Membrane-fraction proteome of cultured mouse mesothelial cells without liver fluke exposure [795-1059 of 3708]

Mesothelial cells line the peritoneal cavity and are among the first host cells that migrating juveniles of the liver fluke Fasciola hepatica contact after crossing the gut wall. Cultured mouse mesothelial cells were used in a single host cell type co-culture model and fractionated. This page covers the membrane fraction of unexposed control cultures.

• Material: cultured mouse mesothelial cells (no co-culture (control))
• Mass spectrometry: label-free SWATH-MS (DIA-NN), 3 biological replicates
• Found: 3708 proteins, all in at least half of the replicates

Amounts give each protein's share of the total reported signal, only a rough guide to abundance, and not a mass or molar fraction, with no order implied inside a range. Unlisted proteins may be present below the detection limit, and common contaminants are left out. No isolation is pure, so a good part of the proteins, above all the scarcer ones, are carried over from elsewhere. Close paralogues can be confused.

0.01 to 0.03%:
Iron-sulfur clusters transporter ABCB7, mitochondrial (Abcb7) [Q61102]: known location: mitochondrion; ATP-binding cassette sub-family E member 1 (Abce1) [P61222]: known location: cytoplasm and mitochondrion; Phosphatidylserine lipase ABHD16A (Abhd16a) [Q9Z1Q2]: known location: membrane; Short-chain specific acyl-CoA dehydrogenase, mitochondrial (Acads) [Q07417]: known location: mitochondrion; Apoptotic chromatin condensation inducer in the nucleus (Acin1) [Q9JIX8]: known location: nucleus and nucleoplasm; Acyl-coenzyme A thioesterase 8 (Acot8) [P58137]: known location: peroxisome; Lysosomal acid phosphatase (Acp2) [P24638]: known location: lysosome; Medium-chain acyl-CoA ligase ACSF2, mitochondrial (Acsf2) [Q8VCW8]: known location: mitochondrion; Long-chain-fatty-acid--CoA ligase 4 (Acsl4) [Q9QUJ7]: known location: mitochondrion and peroxisome; Alpha-centractin (Actr1a) [P61164]: known location: cytoplasm and cytoskeleton; ADP-dependent glucokinase (Adpgk) [Q8VDL4]: known location: secreted; Aldo-keto reductase family 1 member A1 (Akr1a1) [Q9JII6]: known location: cytoplasm and cytosol; Aldo-keto reductase family 1 member B1 (Akr1b1) [P45376]: known location: cytoplasm; aldose reductase (Akr1b10) [G5E895]; CD166 antigen (Alcam) [Q61490]: known location: cell membrane and cell projection; Delta-1-pyrroline-5-carboxylate dehydrogenase, mitochondrial (Aldh4a1) [Q8CHT0]: known location: mitochondrion; Alpha-aminoadipic semialdehyde dehydrogenase (Aldh7a1) [Q9DBF1]: known location: cytoplasm and cytosol; 4-trimethylaminobutyraldehyde dehydrogenase (Aldh9a1) [Q9JLJ2]: known location: cytoplasm and cytosol; Fructose-bisphosphate aldolase (Aldoart2) [A6ZI47]; E3 ubiquitin-protein ligase AMFR (Amfr) [Q9R049]: known location: endoplasmic reticulum; Coatomer subunit delta (Arcn1) [Q5XJY5]: known location: cytoplasm and Golgi; ADP-ribosylation factor 6 (Arf6) [P62331]: known location: cytoplasm and cytosol; ATPase family AAA domain-containing protein 2 (Atad2) [Q8CDM1]: known location: nucleus; Bifunctional purine biosynthesis protein ATIC (Atic) [Q9CWJ9]: known location: cytoplasm and cytosol; ATP synthase F(0) complex subunit k, mitochondrial (Atp5mk) [Q78IK2]: known location: mitochondrion; V-type proton ATPase subunit B, brain isoform (Atp6v1b2) [P62814]: known location: apical cell membrane and melanosome; V-type proton ATPase subunit E 1 (Atp6v1e1) [P50518]: known location: apical cell membrane and cytoplasmic vesicle; Flavin reductase (NADPH) (Blvrb) [Q923D2]: known location: cytoplasm; Vesicle transport protein SEC20 (Bnip1) [Q6QD59]: known location: endoplasmic reticulum and mitochondrion; Basigin (Bsg) [P18572]: known location: cell membrane and photoreceptor inner segment.
eIF5-mimic protein 2 (Bzw1) [Q9CQC6]; eIF5-mimic protein 1 (Bzw2) [Q91VK1]: known location: cytoplasm; Caprin-1 (Caprin1) [Q60865]: known location: cytoplasm and cytoplasmic ribonucleoprotein granule; Chromobox protein homolog 3 (Cbx3) [P23198]: known location: nucleus; Cell division cycle 5-like protein (Cdc5l) [Q6A068]: known location: nucleus and cytoplasm; Parafibromin (Cdc73) [Q8JZM7]: known location: nucleus; Phosphatidate cytidylyltransferase 2 (Cds2) [Q99L43]: known location: endoplasmic reticulum; CCAAT/enhancer-binding protein zeta (Cebpz) [P53569]: known location: nucleus; Choline/ethanolaminephosphotransferase 1 (Cept1) [Q8BGS7]: known location: endoplasmic reticulum and nucleus; MICOS complex subunit Mic19 (Chchd3) [Q9CRB9]: known location: mitochondrion and cytoplasm; Charged multivesicular body protein 4b (Chmp4b) [Q9D8B3]: known location: cytoplasm and cytosol; Chloride intracellular channel protein 4 (Clic4) [Q9QYB1]: known location: cytoplasm and cytoskeleton; Mitochondrial disaggregase (Clpb) [Q60649]: known location: mitochondrion; ATP-dependent clpX-like chaperone, mitochondrial (Clpx) [Q9JHS4]: known location: mitochondrion; Coatomer subunit gamma-2 (Copg2) [Q9QXK3]: known location: cytoplasm and cytosol; Oxygen-dependent coproporphyrinogen-III oxidase, mitochondrial (Cpox) [P36552]: known location: mitochondrion; Cleavage and polyadenylation specificity factor subunit 1 (Cpsf1) [Q9EPU4]: known location: nucleus and nucleoplasm; Casein kinase II subunit alpha (Csnk2a1) [Q60737]: known location: nucleus; Beta-catenin-like protein 1 (Ctnnbl1) [Q9CWL8]: known location: nucleus; NADH-cytochrome b5 reductase 1 (Cyb5r1) [Q9DB73]: known location: membrane; Cytochrome c, somatic (Cycs) [P62897]: known location: mitochondrion; Small ribosomal subunit protein mS29 (Dap3) [Q9ER88]: known location: mitochondrion; Dynactin subunit 2 (Dctn2) [Q99KJ8]: known location: cytoplasm and cytoskeleton; Delta(24)-sterol reductase (Dhcr24) [Q8VCH6]: known location: endoplasmic reticulum and Golgi; Dehydrogenase/reductase SDR family member 1 (Dhrs1) [Q99L04]: known location: endoplasmic reticulum; ATP-dependent RNA helicase DHX8 (Dhx8) [A2A4P0]: known location: nucleus; DnaJ homolog subfamily B member 11 (Dnajb11) [Q99KV1]: known location: endoplasmic reticulum; DnaJ homolog subfamily C member 3 (Dnajc3) [Q91YW3]: known location: endoplasmic reticulum; Dolichol-phosphate mannosyltransferase subunit 1 (Dpm1) [O70152]: known location: endoplasmic reticulum; Dihydropyrimidinase-related protein 2 (Dpysl2) [O08553]: known location: cytoplasm and cytosol.
Thymidylate kinase (Dtymk) [P97930]; Cytoplasmic dynein 1 heavy chain 1 (Dync1h1) [Q9JHU4]: known location: cytoplasm and cytoskeleton; Probable rRNA-processing protein EBP2 (Ebna1bp2) [Q9D903]: known location: nucleus and nucleolus; Ethylmalonyl-CoA decarboxylase (Echdc1) [Q9D9V3]: known location: cytoplasm and cytosol; Enoyl-CoA hydratase, mitochondrial (Echs1) [Q8BH95]: known location: mitochondrion; Enhancer of mRNA-decapping protein 4 (Edc4) [Q3UJB9]: known location: cytoplasm and p-body; ER degradation-enhancing alpha-mannosidase-like protein 3 (Edem3) [Q2HXL6]: known location: endoplasmic reticulum; Eukaryotic translation initiation factor 2 subunit 1 (Eif2s1) [Q6ZWX6]: known location: cytoplasm and stress granule; Eukaryotic translation initiation factor 3 subunit A (Eif3a) [P23116]: known location: cytoplasm and cytoskeleton; Eukaryotic translation initiation factor 3 subunit B (Eif3b) [Q8JZQ9]: known location: cytoplasm and stress granule; ER membrane protein complex subunit 8 (Emc8) [O70378]: known location: endoplasmic reticulum; GTPase Era, mitochondrial (Eral1) [Q9CZU4]: known location: mitochondrion; Endoplasmic reticulum-Golgi intermediate compartment protein 3 (Ergic3) [Q9CQE7]: known location: endoplasmic reticulum and Golgi; Enhancer of rudimentary homolog (Erh) [P84089]: known location: nucleus; Persulfide dioxygenase ETHE1, mitochondrial (Ethe1) [Q9DCM0]: known location: cytoplasm and nucleus; Protein FAM162A (Fam162a) [Q9D6U8]: known location: mitochondrion; Protein FAM98B (Fam98b) [Q80VD1]: known location: nucleus and cytoplasm; Fatty acyl-CoA reductase 1 (Far1) [Q922J9]: known location: peroxisome; Peptidyl-prolyl cis-trans isomerase FKBP1A (Fkbp1a) [P26883]: known location: cytoplasm and cytosol; Peptidyl-prolyl cis-trans isomerase FKBP8 (Fkbp8) [O35465]: known location: mitochondrion; Flotillin-1 (Flot1) [O08917]: known location: cell membrane and endosome; pre-rRNA 2'-O-ribose RNA methyltransferase FTSJ3 (Ftsj3) [Q9DBE9]: known location: nucleus and nucleolus; Far upstream element-binding protein 1 (Fubp1) [Q91WJ8]: known location: nucleus; Far upstream element (FUSE) binding protein 3 (Fubp3) [A2AJ72]; Ras GTPase-activating protein-binding protein 1 (G3bp1) [P97855]: known location: cytoplasm and cytosol; Lysosomal alpha-glucosidase (Gaa) [P70699]: known location: lysosome; Polypeptide N-acetylgalactosaminyltransferase 2 (Galnt2) [Q6PB93]: known location: Golgi and secreted; H/ACA ribonucleoprotein complex subunit 1 (Gar1) [Q9CY66]: known location: nucleus and nucleolus; Rab GDP dissociation inhibitor alpha (Gdi1) [P50396]: known location: cytoplasm and Golgi; Rab GDP dissociation inhibitor beta (Gdi2) [Q61598]: known location: cytoplasm and membrane.
GMP synthase [glutamine-hydrolyzing] (Gmps) [Q3THK7]: known location: cytoplasm and cytosol; Guanine nucleotide-binding protein subunit alpha-11 (Gna11) [P21278]: known location: cell membrane and cytoplasm; Guanine nucleotide-binding protein G(I)/G(S)/G(T) subunit beta-1 (Gnb1) [P62874]; Guanine nucleotide-binding protein-like 3 (Gnl3) [Q8CI11]: known location: nucleus and nucleolus; Glutathione S-transferase P 1 (Gstp1) [P19157]: known location: cytoplasm and mitochondrion; Very-long-chain (3R)-3-hydroxyacyl-CoA dehydratase 3 (Hacd3) [Q8K2C9]: known location: endoplasmic reticulum; Beta-hexosaminidase subunit alpha (Hexa) [P29416]: known location: lysosome; Hepatocyte growth factor-regulated tyrosine kinase substrate (Hgs) [Q99LI8]: known location: cytoplasm and early endosome membrane; Heme oxygenase 1 (Hmox1) [P14901]: known location: endoplasmic reticulum; Peroxisomal multifunctional enzyme type 2 (Hsd17b4) [P51660]: known location: peroxisome; 3-keto-steroid reductase/17-beta-hydroxysteroid dehydrogenase 7 (Hsd17b7) [O88736]: known location: endoplasmic reticulum; Heat shock 70 kDa protein 13 (Hspa13) [Q8BM72]: known location: microsome and endoplasmic reticulum; Heat shock 70 kDa protein 4 (Hspa4) [Q61316]: known location: cytoplasm; Heat shock protein beta-1 (Hspb1) [P14602]: known location: cytoplasm and nucleus; 17S U2 SnRNP complex component HTATSF1 (Htatsf1) [Q8BGC0]: known location: nucleus and chromosome; Serine protease HTRA2, mitochondrial (Htra2) [Q9JIY5]: known location: mitochondrion; Isocitrate dehydrogenase [NADP], mitochondrial (Idh2) [P54071]: known location: mitochondrion; Cation-independent mannose-6-phosphate receptor (Igf2r) [Q07113]: known location: Golgi and endosome membrane; Insulin-like growth factor-binding protein 4 (Igfbp4) [P47879]: known location: secreted; Ras GTPase-activating-like protein IQGAP2 (Iqgap2) [Q3UQ44]; Lysine-specific histone demethylase 1A (Kdm1a) [Q6ZQ88]: known location: nucleus and chromosome; Importin subunit alpha-4 (Kpna3) [O35344]: known location: cytoplasm and nucleus; Probable leucine--tRNA ligase, mitochondrial (Lars2) [Q8VDC0]: known location: mitochondrion; Probable D-lactate dehydrogenase, mitochondrial (Ldhd) [Q7TNG8]: known location: mitochondrion; LIM domain and actin-binding protein 1 (Lima1) [Q9ERG0]: known location: cytoplasm and cell junction; Leucyl-cystinyl aminopeptidase (Lnpep) [Q8C129]: known location: cell membrane and endomembrane system; Lysophospholipid acyltransferase 5 (Lpcat3) [Q91V01]: known location: endoplasmic reticulum; U6 snRNA-associated Sm-like protein LSm4 (Lsm4) [Q9QXA5]: known location: nucleus; Dolichyl-diphosphooligosaccharide--protein glycosyltransferase subunit MAGT1 (Magt1) [Q9CQY5]: known location: cell membrane and endoplasmic reticulum; Mitogen-activated protein kinase 1 (Mapk1) [P63085]: known location: cytoplasm and cytoskeleton.
Matrin-3 (Matr3) [Q8K310]: known location: nucleus; Methyl-CpG-binding domain protein 3 (Mbd3) [Q9Z2D8]: known location: nucleus and chromosome; Methylcrotonoyl-CoA carboxylase subunit alpha, mitochondrial (Mccc1) [Q99MR8]: known location: mitochondrion; DNA replication licensing factor MCM4 (Mcm4) [P49717]: known location: nucleus and chromosome; DNA replication licensing factor MCM5 (Mcm5) [P49718]: known location: nucleus and chromosome; DNA replication licensing factor MCM7 (Mcm7) [Q61881]: known location: nucleus and chromosome; LRP chaperone MESD (Mesd) [Q9ERE7]: known location: endoplasmic reticulum; Mitochondrial pyruvate carrier 1 (Mpc1) [P63030]: known location: mitochondrion; Mitochondrial pyruvate carrier 2 (Mpc2) [Q9D023]: known location: mitochondrion; Large ribosomal subunit protein uL13m (Mrpl13) [Q9D1P0]: known location: mitochondrion; Large ribosomal subunit protein uL15m (Mrpl15) [Q9CPR5]: known location: mitochondrion; Large ribosomal subunit protein uL18m (Mrpl18) [Q9CQL5]: known location: mitochondrion; Large ribosomal subunit protein uL3m (Mrpl3) [Q99N95]: known location: mitochondrion; Large ribosomal subunit protein bL33m (Mrpl33) [Q9CQP0]: known location: mitochondrion; Large ribosomal subunit protein mL39 (Mrpl39) [Q9JKF7]: known location: mitochondrion; Large ribosomal subunit protein uL4m (Mrpl4) [Q9DCU6]: known location: mitochondrion; Large ribosomal subunit protein mL41 (Mrpl41) [Q9CQN7]: known location: mitochondrion; Large ribosomal subunit protein mL43 (Mrpl43) [Q99N89]: known location: mitochondrion; Large ribosomal subunit protein mL55 (Mrpl55) [Q9CZ83]: known location: mitochondrion; Small ribosomal subunit protein uS10m (Mrps10) [Q80ZK0]: known location: mitochondrion; Small ribosomal subunit protein uS2m (Mrps2) [Q924T2]: known location: mitochondrion; Small ribosomal subunit protein mS25 (Mrps25) [Q9D125]: known location: mitochondrion; Small ribosomal subunit protein mS27 (Mrps27) [Q8BK72]: known location: cytoplasm and mitochondrion; Small ribosomal subunit protein uS5m (Mrps5) [Q99N87]: known location: mitochondrion; Metastasis-associated protein MTA2 (Mta2) [Q9R190]: known location: nucleus; Metastasis-associated protein MTA3 (Mta3) [Q924K8]: known location: nucleus and cytoplasm; Mitochondrial amidoxime reducing component 2 (Mtarc2) [Q922Q1]: known location: mitochondrion and peroxisome; Exosome RNA helicase MTR4 (Mtrex) [Q9CZU3]: known location: nucleus and nucleoplasm; Metaxin-1 (Mtx1) [P47802]: known location: mitochondrion; Myosin-10 (Myh10) [Q61879]: known location: cell projection and lamellipodium.
NADH dehydrogenase [ubiquinone] 1 alpha subcomplex subunit 13 (Ndufa13) [Q9ERS2]: known location: mitochondrion and nucleus; Complex I intermediate-associated protein 30, mitochondrial (Ndufaf1) [Q9CWX2]: known location: mitochondrion; NADH dehydrogenase [ubiquinone] iron-sulfur protein 2, mitochondrial (Ndufs2) [Q91WD5]: known location: mitochondrion; NADH dehydrogenase [ubiquinone] iron-sulfur protein 3, mitochondrial (Ndufs3) [Q9DCT2]: known location: mitochondrion; Neuroguidin (Ngdn) [Q9DB96]: known location: nucleus and nucleolus; Neurolysin, mitochondrial (Nln) [Q91YP2]: known location: mitochondrion and cytoplasm; 5'-nucleotidase domain-containing protein 3 (Nt5dc3) [Q3UHB1]; Nucleoporin Nup37 (Nup37) [Q9CWU9]: known location: chromosome and centromere; Nucleoporin Nup43 (Nup43) [P59235]: known location: chromosome and centromere; Nuclear pore complex protein Nup85 (Nup85) [Q8R480]: known location: nucleus and nuclear pore complex; Optic atrophy 3 protein homolog (Opa3) [Q505D7]: known location: mitochondrion; Polyadenylate-binding protein (Pabpc4) [Q6PHQ9]; Polyadenylate-binding protein 2 (Pabpn1) [Q8CCS6]: known location: cytoplasm and nucleus; p21-activated protein kinase-interacting protein 1 (Pak1ip1) [Q9DCE5]: known location: nucleus and nucleolus; Protein PALS2 (Pals2) [Q9JLB0]: known location: membrane; Pescadillo homolog (Pes1) [Q9EQ61]: known location: nucleus and nucleolus; Peroxisomal membrane protein PEX14 (Pex14) [Q9R0A0]: known location: peroxisome; Serine/threonine-protein phosphatase PGAM5, mitochondrial (Pgam5) [Q8BX10]: known location: mitochondrion; Phosphatidylinositol-binding clathrin assembly protein (Picalm) [Q7M6Y3]: known location: cell membrane and membrane; Peptidyl-prolyl cis-trans isomerase (Pin1rt1) [Q3ULQ2]; Procollagen-lysine,2-oxoglutarate 5-dioxygenase 1 (Plod1) [Q9R0E2]: known location: rough endoplasmic reticulum membrane; Pinin (Pnn) [O35691]: known location: nucleus and cell junction; DNA polymerase delta subunit 3 (Pold3) [Q9EQ28]: known location: cytoplasm and nucleus; DNA-directed RNA polymerases I and III subunit RPAC1 (Polr1c) [P52432]: known location: nucleus and cytoplasm; Suppressor of SWI4 1 homolog (Ppan) [Q91YU8]: known location: nucleus and nucleolus; Peptidyl-prolyl cis-trans isomerase H (Ppih) [Q9D868]: known location: nucleus and cytoplasm; Serine/threonine-protein phosphatase PP1-alpha catalytic subunit (Ppp1ca/Ppp1cb/Ppp1cc) [P62137]: known location: cytoplasm and nucleus; Vitamin K-dependent protein S (Pros1) [Q08761]: known location: secreted; U4/U6 small nuclear ribonucleoprotein Prp31 (Prpf31) [Q8CCF0]: known location: nucleus and cajal body; Pre-mRNA-processing factor 40 homolog A (Prpf40a) [Q9R1C7]: known location: nucleus.
26S proteasome regulatory subunit 4 (Psmc1) [P62192]: known location: cytoplasm and nucleus; 26S proteasome non-ATPase regulatory subunit 12 (Psmd12) [Q9D8W5]; 26S proteasome non-ATPase regulatory subunit 13 (Psmd13) [Q9WVJ2]; 26S proteasome non-ATPase regulatory subunit 14 (Psmd14) [O35593]; Proteasome activator complex subunit 3 (Psme3) [P61290]: known location: nucleus and cytoplasm; Peptidyl-tRNA hydrolase 2, mitochondrial (Ptrh2) [Q8R2Y8]: known location: mitochondrion; Pumilio homolog 3 (Pum3) [Q8BKS9]: known location: nucleus and nucleolus; Glutamine--tRNA ligase (Qars1) [Q8BML9]: known location: cytoplasm and cytosol; Ras-related protein Rab-23 (Rab23) [P35288]: known location: cell membrane and cytoplasm; Ras-related protein Rab-31 (Rab31) [Q921E2]: known location: early endosome and Golgi; Ras-related protein Rab-32 (Rab32) [Q9CZE3]: known location: mitochondrion and cytoplasmic vesicle; Ras-related protein Rab-5A (Rab5a) [Q9CQD1]: known location: cell membrane and early endosome membrane; Ras-related protein Rab-5B (Rab5b) [P61021]: known location: cell membrane and early endosome membrane; Ras-related protein Rab-8A (Rab8a) [P55258]: known location: cell membrane and Golgi; UV excision repair protein RAD23 homolog B (Rad23b) [P54728]: known location: nucleus and cytoplasm; mRNA export factor (Rae1) [Q8C570]: known location: cytoplasm and nucleus; Ran-specific GTPase-activating protein (Ranbp1) [P34022]; E3 SUMO-protein ligase RanBP2 (Ranbp2) [Q9ERU9]: known location: nucleus and nuclear pore complex; Arginine--tRNA ligase, cytoplasmic (Rars1) [Q9D0I9]: known location: cytoplasm and cytosol; RNA-binding protein 28 (Rbm28) [Q8CGC6]: known location: nucleus and nucleolus; RNA-binding protein 8A (Rbm8a) [Q9CWZ3]: known location: nucleus and cytoplasm; Retinol dehydrogenase 11 (Rdh11) [Q9QYF1]: known location: endoplasmic reticulum; E3 ubiquitin-protein ligase RING2 (Rnf2) [Q9CQJ4]: known location: nucleus and cytoplasm; Ribosome production factor 2 homolog (Rpf2) [Q9JJ80]: known location: nucleus and nucleolus; Large ribosomal subunit protein eL38 (Rpl38) [Q9JJI8]: known location: cytoplasm; Small ribosomal subunit protein eS17 (Rps17) [P63276]: known location: cytoplasm and nucleus; Ras-related protein R-Ras (Rras) [P10833]: known location: cell membrane; Ribosome-binding protein 1 (Rrbp1) [Q99PL5]: known location: endoplasmic reticulum; Ribosome biogenesis regulatory protein homolog (Rrs1) [Q9CYH6]: known location: nucleus and nucleolus; NAD(P)H oxidoreductase RTN4IP1, mitochondrial (Rtn4ip1) [Q924D0]: known location: mitochondrion.
RuvB-like 1 (Ruvbl1) [P60122]: known location: nucleus and nucleoplasm; Protein S100-A6 (S100a6) [P14069]: known location: nucleus and cytoplasm; Sorting and assembly machinery component 50 homolog (Samm50) [Q8BGH2]: known location: mitochondrion and cytoplasm; Succinate dehydrogenase cytochrome b560 subunit, mitochondrial (Sdhc) [Q9CZB0]: known location: mitochondrion; Translocation protein SEC63 homolog (Sec63) [Q8VHE0]: known location: endoplasmic reticulum; Nucleoporin SEH1 (Seh1l) [Q8R2U0]: known location: chromosome and centromere; Thioredoxin reductase-like selenoprotein T (Selenot) [P62342]: known location: endoplasmic reticulum; Splicing factor 3A subunit 2 (Sf3a2) [Q62203]: known location: nucleus; S-phase kinase-associated protein 1 (Skp1) [Q9WTX5]; WD40 repeat-containing protein SMU1 (Smu1) [Q3UKJ7]: known location: cytoplasm and nucleus; Beta-2-syntrophin (Sntb2) [Q61235]: known location: membrane and cytoplasmic vesicle; Signal peptidase complex subunit 2 (Spcs2) [Q9CYN2]: known location: endoplasmic reticulum; Sulfide:quinone oxidoreductase, mitochondrial (Sqor) [Q9R112]: known location: mitochondrion; Signal recognition particle receptor subunit alpha (Srpra) [Q9DBG7]: known location: endoplasmic reticulum; Serine/arginine-rich splicing factor 10 (Srsf10) [Q9R0U0]: known location: nucleus; Translocon-associated protein subunit gamma (Ssr3) [Q9DCF9]: known location: endoplasmic reticulum; Hsc70-interacting protein (St13) [Q99L47]: known location: cytoplasm; Stomatin-like protein 2, mitochondrial (Stoml2) [Q99JB2]: known location: cell membrane and mitochondrion; Dolichyl-diphosphooligosaccharide--protein glycosyltransferase subunit STT3B (Stt3b) [Q3TDQ1]: known location: endoplasmic reticulum; Succinate--CoA ligase [ADP/GDP-forming] subunit alpha, mitochondrial (Suclg1) [Q9WUM5]: known location: mitochondrion; E3 ubiquitin-protein ligase synoviolin (Syvn1) [Q9DBY1]: known location: endoplasmic reticulum; Tapasin (Tapbp) [Q9R233]: known location: endoplasmic reticulum; Transferrin receptor protein 2 (Tfr2) [Q9JKX3]: known location: cell membrane and cytoplasm; THO complex subunit 3 (Thoc3) [Q8VE80]: known location: nucleus; THO complex subunit 5 homolog (Thoc5) [Q8BKT7]: known location: nucleus and cytoplasm; Cytotoxic granule associated RNA binding protein TIA1 (Tia1/Tial1) [P52912]: known location: nucleus and cytoplasm; Mitochondrial import inner membrane translocase subunit Tim23 (Timm23) [Q9WTQ8]: known location: mitochondrion; Transmembrane 9 superfamily member 4 (Tm9sf4) [Q8BH24]: known location: membrane and Golgi; Transmembrane emp24 domain-containing protein 4 (Tmed4) [Q8R1V4]: known location: endoplasmic reticulum; Transmembrane emp24 domain-containing protein 5 (Tmed5) [Q9CXE7]: known location: endoplasmic reticulum and Golgi.
Protein kish-A (Tmem167a) [Q9CR64]: known location: Golgi; Transmembrane protein 70, mitochondrial (Tmem70) [Q921N7]: known location: mitochondrion; Torsin-1A-interacting protein 1 (Tor1aip1) [Q921T2]: known location: nucleus; Triosephosphate isomerase (Tpi1) [P17751]: known location: cytoplasm; Tropomyosin beta chain (Tpm2) [P58774]: known location: cytoplasm and cytoskeleton; Nucleoprotein TPR (Tpr) [F6ZDS4]: known location: nucleus and nuclear pore complex; Transformer-2 protein homolog alpha (Tra2a) [Q6PFR5]: known location: nucleus; Transformer-2 protein homolog beta (Tra2b) [P62996]: known location: nucleus; transcript=maker-scaffold10x_1500_pilon-snap-gene-0.76-mRNA-1 [maker-scaffold10x_1500_pilon-snap-gene-0]; transcript=maker-scaffold10x_2005_pilon-augustus-gene-0.57-mRNA-1 [maker-scaffold10x_2005_pilon-augustus-ge]; transcript=maker-scaffold10x_445_pilon-snap-gene-0.30-mRNA-1 [maker-scaffold10x_445_pilon-snap-gene-0.]; U2 snRNP-associated SURP motif-containing protein (U2surp) [Q6NV83]: known location: nucleus; Nucleolar transcription factor 1 (Ubtf) [P25976]: known location: nucleus and nucleolus; Ubiquitin recognition factor in ER-associated degradation protein 1 (Ufd1) [P70362]: known location: nucleus and cytoplasm; Vesicle-associated membrane protein 3 (Vamp3) [P63024]: known location: early endosome membrane and recycling endosome membrane; Vacuole membrane protein 1 (Vmp1) [Q99KU0]: known location: endoplasmic reticulum and cell membrane; Vacuolar protein sorting-associated protein 29 (Vps29) [Q9QZ88]: known location: cytoplasm and membrane; Vacuolar protein sorting-associated protein 35 (Vps35) [Q9EQH3]: known location: cytoplasm and membrane; von Willebrand factor A domain-containing protein 8 (Vwa8) [Q8CC88]: known location: mitochondrion; Pre-mRNA-splicing factor SYF1 (Xab2) [Q9DCD2]: known location: nucleus; Exportin-1 (Xpo1) [Q6P5F9]: known location: cytoplasm and nucleus; 5'-3' exoribonuclease 2 (Xrn2) [Q9DBR1]: known location: nucleus and nucleolus; Tyrosine--tRNA ligase, mitochondrial (Yars2) [Q8BYL4]: known location: mitochondrion; ATP-dependent zinc metalloprotease YME1L1 (Yme1l1) [O88967]: known location: mitochondrion; 14-3-3 protein eta (Ywhah) [P68510]: known location: cytoplasm.